XP_017281550.1, 40S ribosomal protein S5, Kryptolebias marmoratus

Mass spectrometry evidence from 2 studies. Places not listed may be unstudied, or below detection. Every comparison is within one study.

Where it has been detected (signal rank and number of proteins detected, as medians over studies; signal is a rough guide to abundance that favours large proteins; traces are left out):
* liver | no. 140 of 800 (1 study)
* gonad | no. 250 of 370 (1 study)
* forebrain | no. 630 of 1200 (1 study)